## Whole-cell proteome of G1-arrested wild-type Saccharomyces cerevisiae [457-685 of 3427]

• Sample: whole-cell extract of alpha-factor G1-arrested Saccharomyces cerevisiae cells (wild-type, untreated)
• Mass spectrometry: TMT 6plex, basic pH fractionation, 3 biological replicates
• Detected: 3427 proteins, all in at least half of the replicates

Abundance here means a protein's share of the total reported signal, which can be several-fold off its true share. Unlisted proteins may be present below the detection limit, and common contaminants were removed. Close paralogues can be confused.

457. RPS0A, Small ribosomal subunit protein uS2A [P32905] | 0.053%
458. RET2, Coatomer subunit delta [P43621] | 0.053%
459. TUF1, Elongation factor Tu, mitochondrial [P02992] | 0.053%
460. NET1, Nucleolar protein NET1 [P47035] | 0.053%
461. HCH1, Hsp90 co-chaperone HCH1 [P53834] | 0.053%
462. DST1, Transcription elongation factor S-II [P07273] | 0.053%
463. VPS4, Vacuolar protein sorting-associated protein 4 [P52917] | 0.053%
464. SHE10, Outer spore wall assembly protein SHE10 [P53075] | 0.053%
465. SRP1, Importin subunit alpha [Q02821] | 0.053%
466. PHO88, SRP-independent targeting protein 3 [P38264] | 0.052%
467. HOM2, Aspartate-semialdehyde dehydrogenase [P13663] | 0.052%
468. MET5, Sulfite reductase [NADPH] subunit beta [P47169] | 0.052%
469. LHP1, La protein homolog [P33399] | 0.051%
470. RPN8, 26S proteasome regulatory subunit RPN8 [Q08723] | 0.051%
471. RNQ1, [PIN+] prion protein RNQ1 [P25367] | 0.051%
472. ERG10, Acetyl-CoA acetyltransferase [P41338] | 0.051%
473. CDC3, Cell division control protein 3 [P32457] | 0.051%
474. RPL29, Large ribosomal subunit protein eL29 [P05747] | 0.051%
475. MAS1, Mitochondrial-processing peptidase subunit beta [P10507] | 0.051%
476. ENT3, Epsin-3 [P47160] | 0.05%
477. ARG1, Argininosuccinate synthase [P22768] | 0.05%
478. CCS1, Superoxide dismutase 1 copper chaperone [P40202] | 0.05%
479. RPL34B, Large ribosomal subunit protein eL34B [P40525] | 0.05%
480. NOP12, Nucleolar protein 12 [Q08208] | 0.05%
481. SSA4, Heat shock protein SSA4 [P22202] | 0.05%
482. TRR1, Thioredoxin reductase 1 [P29509] | 0.05%
483. SPT16, FACT complex subunit SPT16 [P32558] | 0.05%
484. RPL11A, Large ribosomal subunit protein uL5A [P0C0W9] | 0.05%
485. RSP5, E3 ubiquitin-protein ligase RSP5 [P39940] | 0.049%
486. TRP2, Anthranilate synthase component 1 [P00899] | 0.049%
487. FUR1, Uracil phosphoribosyltransferase [P18562] | 0.049%
488. TRX3, Thioredoxin-3, mitochondrial [P25372] | 0.049%
489. QRI1, UDP-N-acetylglucosamine pyrophosphorylase [P43123] | 0.049%
490. PRE8, Proteasome subunit alpha type-2 [P23639] | 0.049%
491. SIN3, Transcriptional regulatory protein SIN3 [P22579] | 0.049%
492. VMA8, V-type proton ATPase subunit D [P32610] | 0.049%
493. RPL43A, Large ribosomal subunit protein eL43A [P0CX25] | 0.049%
494. ARF1, ADP-ribosylation factor 1 [P11076] | 0.049%
495. PGM1, Phosphoglucomutase 1 [P33401] | 0.048%
496. RPB3, DNA-directed RNA polymerase II subunit RPB3 [P16370] | 0.048%
497. UTP9, U3 small nucleolar RNA-associated protein 9 [P38882] | 0.048%
498. RPN6, 26S proteasome regulatory subunit RPN6 [Q12377] | 0.048%
499. NCP1, NADPH--cytochrome P450 reductase [P16603] | 0.048%
500. KAP95, Importin subunit beta-1 [Q06142] | 0.048%
501. CNS1, Hsp70/Hsp90 co-chaperone CNS1 [P33313] | 0.048%
502. SNU13, 13 kDa ribonucleoprotein-associated protein [P39990] | 0.047%
503. SUC2, Invertase 2 [P00724] | 0.047%
504. EMP47, Protein EMP47 [P43555] | 0.047%
505. YAR1, Ankyrin repeat-containing protein YAR1 [P46683] | 0.047%
506. BAR1, Barrierpepsin [P12630] | 0.047%
507. SWI3, SWI/SNF complex subunit SWI3 [P32591] | 0.047%
508. CAR1, Arginase [P00812] | 0.047%
509. GLN1, Glutamine synthetase [P32288] | 0.047%
510. TDH2, Glyceraldehyde-3-phosphate dehydrogenase 2 [P00358] | 0.047%
511. DCP2, m7GpppN-mRNA hydrolase [P53550] | 0.047%
512. YPR148C, Uncharacterized protein YPR148C [Q06523] | 0.047%
513. GRX2, Glutaredoxin-2 [P17695] | 0.047%
514. PBP1, PAB1-binding protein 1 [P53297] | 0.046%
515. SFM1, Protein arginine N-methyltransferase SFM1 [Q12314] | 0.046%
516. NBR9, Endonuclease NBR9 [Q08954] | 0.046%
517. TMA17, Translation machinery-associated protein 17 [Q12513] | 0.046%
518. POB3, FACT complex subunit POB3 [Q04636] | 0.046%
519. TSR1, Ribosome biogenesis protein TSR1 [Q07381] | 0.046%
520. PRE7, Proteasome subunit beta type-6 [P23724] | 0.046%
521. AIM2, Protein AIM2 [P39721] | 0.046%
522. TPM2, Tropomyosin-2 [P40414] | 0.046%
523. RPT3, 26S proteasome regulatory subunit 6B homolog [P33298] | 0.046%
524. FES1, Hsp70 nucleotide exchange factor FES1 [P38260] | 0.045%
525. SAC1, Phosphatidylinositol-3-phosphatase SAC1 [P32368] | 0.045%
526. YNR034W-A, Uncharacterized protein YNR034W-A [Q3E841] | 0.045%
527. VTC2, Vacuolar transporter chaperone complex subunit 2 [P43585] | 0.045%
528. YER156C, MYG1 protein YER156C [P40093] | 0.045%
529. DHH1, ATP-dependent RNA helicase DHH1 [P39517] | 0.045%
530. NUP49, Nucleoporin NUP49/NSP49 [Q02199] | 0.045%
531. ILV1, Threonine dehydratase, mitochondrial [P00927] | 0.045%
532. HOM6, Homoserine dehydrogenase [P31116] | 0.045%
533. ALT1, Alanine aminotransferase, mitochondrial [P52893] | 0.044%
534. RIB1, GTP cyclohydrolase-2 [P38066] | 0.044%
535. TOM40, Mitochondrial import receptor subunit TOM40 [P23644] | 0.044%
536. HRI1, Protein HRI1 [Q05905] | 0.044%
537. TAF12, SAGA complex/transcription factor TFIID complex subunit TAF12 [Q03761] | 0.044%
538. RPS14B, Small ribosomal subunit protein uS11B [P39516] | 0.044%
539. NDI1, Rotenone-insensitive NADH-ubiquinone oxidoreductase, mitochondrial [P32340] | 0.044%
540. POL30, Proliferating cell nuclear antigen [P15873] | 0.044%
541. NOP53, Ribosome biogenesis protein NOP53 [Q12080] | 0.044%
542. XRN1, 5'-3' exoribonuclease 1 [P22147] | 0.043%
543. RVB1, RuvB-like protein 1 [Q03940] | 0.043%
544. BZZ1, Protein BZZ1 [P38822] | 0.043%
545. PAR32, Protein PAR32 [Q12515] | 0.043%
546. ETT1, Enhancer of translation termination 1 [Q08421] | 0.043%
547. SPT6, Transcription elongation factor SPT6 [P23615] | 0.043%
548. RPL22A, Large ribosomal subunit protein eL22A [P05749] | 0.043%
549. PCM1, Phosphoacetylglucosamine mutase [P38628] | 0.043%
550. gag, Major capsid protein [P32503] | 0.043%
551. KEL1, Kelch repeat-containing protein 1 [P38853] | 0.043%
552. ERG11, Lanosterol 14-alpha demethylase CYP51 [P10614] | 0.043%
553. SDS22, Protein phosphatase 1 regulatory subunit SDS22 [P36047] | 0.043%
554. NOP2, 25S rRNA (cytosine(2870)-C(5))-methyltransferase [P40991] | 0.043%
555. ARX1, Probable metalloprotease ARX1 [Q03862] | 0.043%
556. SFH5, Phosphatidylinositol transfer protein SFH5 [P47008] | 0.043%
557. PCS60, Oxalate--CoA ligase [P38137] | 0.042%
558. END3, Actin cytoskeleton-regulatory complex protein END3 [P39013] | 0.042%
559. SEY1, Protein SEY1 [Q99287] | 0.042%
560. RPL6A, Large ribosomal subunit protein eL6A [Q02326] | 0.042%
561. SAR1, Small COPII coat GTPase SAR1 [P20606] | 0.042%
562. SPA2, Protein SPA2 [P23201] | 0.042%
563. CPR5, Peptidyl-prolyl cis-trans isomerase D [P35176] | 0.042%
564. RPS1A, Small ribosomal subunit protein eS1A [P33442] | 0.042%
565. DBP10, ATP-dependent RNA helicase DBP10 [Q12389] | 0.042%
566. RPL24B, Large ribosomal subunit protein eL24B [P24000] | 0.042%
567. NPT1, Nicotinate phosphoribosyltransferase [P39683] | 0.042%
568. LSG1, Large subunit GTPase 1 [P53145] | 0.042%
569. VMA5, V-type proton ATPase subunit C [P31412] | 0.042%
570. TUP1, General transcriptional corepressor TUP1 [P16649] | 0.042%
571. DBP9, ATP-dependent RNA helicase DBP9 [Q06218] | 0.042%
572. YCP4, Flavoprotein-like protein YCP4 [P25349] | 0.042%
573. ARA1, D-arabinose dehydrogenase [NAD(P)+] heavy chain [P38115] | 0.041%
574. LSC1, Succinate--CoA ligase [ADP-forming] subunit alpha, mitochondrial [P53598] | 0.041%
575. RAD23, UV excision repair protein RAD23 [P32628] | 0.041%
576. TMA46, Translation machinery-associated protein 46 [Q12000] | 0.041%
577. TIM11, ATP synthase subunit e, mitochondrial [P81449] | 0.041%
578. FAA1, Long-chain-fatty-acid--CoA ligase 1 [P30624] | 0.041%
579. ADH2, Alcohol dehydrogenase 2 [P00331] | 0.041%
580. UTP10, U3 small nucleolar RNA-associated protein 10 [P42945] | 0.041%
581. RPO26, DNA-directed RNA polymerases I, II, and III subunit RPABC2 [P20435] | 0.041%
582. LSB3, LAS seventeen-binding protein 3 [P43603] | 0.041%
583. ADE4, Amidophosphoribosyltransferase [P04046] | 0.041%
584. COY1, Protein CASP [P34237] | 0.041%
585. RPL37A, Large ribosomal subunit protein eL37A [P49166] | 0.041%
586. YCF1, Metal resistance protein YCF1 [P39109] | 0.04%
587. YKL033W-A, Probable pseudouridine-5'-phosphatase YKL033W-A [Q86ZR7] | 0.04%
588. IMD4, Inosine-5'-monophosphate dehydrogenase 4 [P50094] | 0.04%
589. TY3B-G, Transposon Ty3-G Gag-Pol polyprotein [Q99315] | 0.04%
590. PDB1, Pyruvate dehydrogenase E1 component subunit beta, mitochondrial [P32473] | 0.04%
591. YPL225W, Protein PBDC1 homolog [Q08971] | 0.04%
592. SEC72, Translocation protein SEC72 [P39742] | 0.04%
593. RAP1, DNA-binding protein RAP1 [P11938] | 0.04%
594. QCR7, Cytochrome b-c1 complex subunit 7, mitochondrial [P00128] | 0.04%
595. RDL2, Thiosulfate sulfurtransferase RDL2, mitochondrial [Q08742] | 0.04%
596. PDR12, ATP-dependent permease PDR12 [Q02785] | 0.039%
597. NOP13, Nucleolar protein 13 [P53883] | 0.039%
598. NUP1, Nucleoporin NUP1 [P20676] | 0.039%
599. ARO7, Chorismate mutase [P32178] | 0.039%
600. VPS27, Vacuolar protein sorting-associated protein 27 [P40343] | 0.039%
601. AAH1, Adenine deaminase [P53909] | 0.039%
602. ADI1, Acireductone dioxygenase [Q03677] | 0.039%
603. SEC23, Protein transport protein SEC23 [P15303] | 0.039%
604. TLG2, t-SNARE affecting a late Golgi compartment protein 2 [Q08144] | 0.039%
605. CIR1, Probable electron transfer flavoprotein subunit beta [P42940] | 0.039%
606. APE3, Aminopeptidase Y [P37302] | 0.039%
607. TIF4632, Eukaryotic initiation factor 4F subunit p130 [P39936] | 0.038%
608. SEC18, Vesicular-fusion protein SEC18 [P18759] | 0.038%
609. PHO91, Low-affinity phosphate transporter PHO91 [P27514] | 0.038%
610. ETR1, Enoyl-[acyl-carrier-protein] reductase, mitochondrial [P38071] | 0.038%
611. ADE2, Phosphoribosylaminoimidazole carboxylase [P21264] | 0.038%
612. NFU1, NifU-like protein, mitochondrial [P32860] | 0.038%
613. RPN3, 26S proteasome regulatory subunit RPN3 [P40016] | 0.038%
614. CYC8, General transcriptional corepressor CYC8 [P14922] | 0.038%
615. FCY1, Cytosine deaminase [Q12178] | 0.038%
616. GRE2, NADPH-dependent methylglyoxal reductase GRE2 [Q12068] | 0.038%
617. FPR3, Peptidyl-prolyl cis-trans isomerase [P38911] | 0.038%
618. NOP4, Nucleolar protein 4 [P37838] | 0.038%
619. GPH1, Glycogen phosphorylase [P06738] | 0.038%
620. AAP1, Alanine/arginine aminopeptidase [P37898] | 0.038%
621. ARP3, Actin-related protein 3 [P47117] | 0.038%
622. UBP3, Ubiquitin carboxyl-terminal hydrolase 3 [Q01477] | 0.038%
623. SEC63, Protein translocation protein SEC63 [P14906] | 0.037%
624. MKT1, Post-transcriptional regulator MKT1 [P40850] | 0.037%
625. MVD1, Diphosphomevalonate decarboxylase [P32377] | 0.037%
626. SIL1, Nucleotide exchange factor SIL1 [Q08199] | 0.037%
627. MDH3, Malate dehydrogenase, peroxisomal [P32419] | 0.037%
628. TRP3, Multifunctional tryptophan biosynthesis protein [P00937] | 0.037%
629. RAS2, Ras-like protein 2 [P01120] | 0.037%
630. TRX1, Thioredoxin-1 [P22217] | 0.037%
631. SLA1, Actin cytoskeleton-regulatory complex protein SLA1 [P32790] | 0.037%
632. SPE3, Spermidine synthase SPE3 [Q12074] | 0.037%
633. GPD2, Glycerol-3-phosphate dehydrogenase [NAD(+)] 2, mitochondrial [P41911] | 0.037%
634. GCD6, Translation initiation factor eIF2B subunit epsilon [P32501] | 0.037%
635. TAF14, Transcription initiation factor TFIID subunit 14 [P35189] | 0.037%
636. SOL3, 6-phosphogluconolactonase 3 [P38858] | 0.037%
637. SER33, D-3-phosphoglycerate dehydrogenase 2 [P40510] | 0.037%
638. NOT3, General negative regulator of transcription subunit 3 [P06102] | 0.036%
639. SSE2, Heat shock protein homolog SSE2 [P32590] | 0.036%
640. ERG9, Squalene synthase ERG9 [P29704] | 0.036%
641. MXR1, Peptide methionine sulfoxide reductase [P40029] | 0.036%
642. CMD1, Calmodulin [P06787] | 0.036%
643. CBF5, H/ACA ribonucleoprotein complex subunit CBF5 [P33322] | 0.036%
644. ERB1, Ribosome biogenesis protein ERB1 [Q04660] | 0.036%
645. RRP12, Ribosomal RNA-processing protein 12 [Q12754] | 0.036%
646. PIM1, Lon protease homolog, mitochondrial [P36775] | 0.036%
647. YGP1, Protein YGP1 [P38616] | 0.036%
648. CDC73, Cell division control protein 73 [Q06697] | 0.036%
649. YHM2, Citrate/oxoglutarate carrier protein [Q04013] | 0.036%
650. AIM41, Altered inheritance of mitochondria protein 41, mitochondrial [Q12032] | 0.036%
651. IDI1, Isopentenyl-diphosphate delta-isomerase [P15496] | 0.036%
652. GSP2, GTP-binding nuclear protein GSP2/CNR2 [P32836] | 0.036%
653. DLD3, D-2-hydroxyglutarate--pyruvate transhydrogenase DLD3 [P39976] | 0.036%
654. GOR1, Glyoxylate reductase 1 [P53839] | 0.036%
655. YLR257W, Uncharacterized protein YLR257W [Q06146] | 0.036%
656. PUS1, tRNA pseudouridine synthase 1 [Q12211] | 0.036%
657. YGR054W, Eukaryotic translation initiation factor 2A [P53235] | 0.036%
658. MYO2, Myosin-2 [P19524] | 0.036%
659. YMR226C, NADP-dependent 3-hydroxy acid dehydrogenase [Q05016] | 0.035%
660. IAH1, Isoamyl acetate-hydrolyzing esterase [P41734] | 0.035%
661. ADE13, Adenylosuccinate lyase [Q05911] | 0.035%
662. CIC1, Proteasome-interacting protein CIC1 [P38779] | 0.035%
663. VTC4, Vacuolar transporter chaperone complex subunit 4 [P47075] | 0.035%
664. LYS21, Homocitrate synthase, mitochondrial [Q12122] | 0.035%
665. NOG2, Nucleolar GTP-binding protein 2 [P53742] | 0.035%
666. TSL1, Trehalose synthase complex regulatory subunit TSL1 [P38427] | 0.035%
667. LYS4, Homoaconitase, mitochondrial [P49367] | 0.035%
668. ADH3, Alcohol dehydrogenase 3, mitochondrial [P07246] | 0.035%
669. CBP6, Cytochrome B pre-mRNA-processing protein 6 [P07253] | 0.035%
670. SDH2, Succinate dehydrogenase [ubiquinone] iron-sulfur subunit, mitochondrial [P21801] | 0.035%
671. NUG1, Nuclear GTP-binding protein NUG1 [P40010] | 0.035%
672. MAD1, Spindle assembly checkpoint component MAD1 [P40957] | 0.035%
673. SGM1, Protein SGM1 [P47166] | 0.034%
674. SSD1, Protein SSD1 [P24276] | 0.034%
675. TMA108, Protein TMA108 [P40462] | 0.034%
676. SCL1, Proteasome subunit alpha type-1 [P21243] | 0.034%
677. STF1, F(1)-ATPase inhibitor STF1, mitochondrial [P01098] | 0.034%
678. RPA49, DNA-directed RNA polymerase I subunit RPA49 [Q01080] | 0.034%
679. BRO1, Vacuolar-sorting protein BRO1 [P48582] | 0.034%
680. NAT1, N-terminal acetyltransferase A complex subunit NAT1 [P12945] | 0.034%
681. GDA1, Guanosine-diphosphatase [P32621] | 0.034%
682. MRD1, Multiple RNA-binding domain-containing protein 1 [Q06106] | 0.034%
683. SYP1, Suppressor of yeast profilin deletion [P25623] | 0.034%
684. ADE12, Adenylosuccinate synthetase [P80210] | 0.034%
685. FAP7, Adenylate kinase isoenzyme 6 homolog FAP7 [Q12055] | 0.034%